At1g77710 Ubiquitin-fold modifier 1, Arabidopsis thaliana [Q9CA23]

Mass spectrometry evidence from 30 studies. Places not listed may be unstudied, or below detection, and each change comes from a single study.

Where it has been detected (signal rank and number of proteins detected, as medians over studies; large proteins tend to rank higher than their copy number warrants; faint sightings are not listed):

seed  rank 1400 of 4600 (2 studies, 760 to 2000)
cell suspension culture  rank 1400 of 4800 (1 study)
leaf epidermis (Arabidopsis thaliana with Fusarium graminearum)  rank 1200 of 3600 (1 study)
leaf epidermis  rank 1300 of 3700 (1 study)
seedling  rank 2000 of 4900 (11 studies, middle half 1500 to 2300)
root  rank 2300 of 6100 (4 studies, 1900 to 5100)
whole plant  rank 2000 of 4600 (4 studies, 610 to 2800)
mature pollen  rank 2000 of 3700 (1 study)
leaf  rank 2200 of 3500 (2 studies, 2000 to 2400)
rosette  rank 3000 of 4600 (2 studies, 2100 to 3900)

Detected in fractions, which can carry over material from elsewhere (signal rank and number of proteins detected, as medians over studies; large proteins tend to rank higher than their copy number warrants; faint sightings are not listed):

cell suspension culture, soluble fraction  rank 500 of 6000 (1 study)
seed, monosomes  rank 1200 of 6300 (1 study)
chloroplasts  rank 940 of 3700 (1 study)

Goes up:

8 h high light vs normal light — leaves of 5-week-old Arabidopsis thaliana Col-0 plants — 2.3-fold (n=4)
imbibed (48 h) vs after-ripened seeds, monosomal fraction — seeds of Arabidopsis thaliana accession Cvi-0 — 2.5-fold (n=3)
Cvi-0 vs Col-0, imbibed seeds, monosomal fraction — seeds of Arabidopsis thaliana accession Cvi-0 vs seeds of Arabidopsis thaliana accession Col-0 — 1.7-fold (n=3)
Cvi-0 vs Col-0, imbibed seeds, polysomal fraction — seeds of Arabidopsis thaliana accession Cvi-0 vs seeds of Arabidopsis thaliana accession Col-0 — 4.7-fold (n=3)

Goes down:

72 h vs 48 h after imbibition — seeds of Arabidopsis thaliana Col-0 — 2.5-fold (n=3)
48 h white light vs 0 h (etiolated) — whole seedlings of Arabidopsis thaliana Col-0 grown 3 days in the dark — 5.9-fold (n=3)